== Cacybp (Uncharacterized protein), Cavia porcellus ==

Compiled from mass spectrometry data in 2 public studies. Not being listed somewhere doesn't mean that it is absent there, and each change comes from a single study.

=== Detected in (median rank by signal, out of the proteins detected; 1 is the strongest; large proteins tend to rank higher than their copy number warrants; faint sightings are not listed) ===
  retina | no. 950 of 6600 (1 study)
  sclera | no. 1000 of 6100 (1 study)
  choroid | no. 1200 of 6700 (1 study)
  cochlea | no. 680 of 1300 (1 study)